# groELb (60 kDa chaperonin), Cupriavidus necator

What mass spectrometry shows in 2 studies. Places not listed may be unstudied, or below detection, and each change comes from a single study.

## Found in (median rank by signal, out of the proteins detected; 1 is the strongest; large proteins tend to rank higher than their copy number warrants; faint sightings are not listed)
cultured cells; #1700 of 2900 (2 studies, 990 to 2400)

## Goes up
dilution rate 0.25 per h vs 0.05 per h, both fructose-limited [Cupriavidus necator H16 cells from substrate-limited chemostats]: 3.5x (n=4)

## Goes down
5% CO2 vs 0.05% CO2 [Cupriavidus necator H16 strain 2071 autotrophic cultures]: 2.8x (n=3)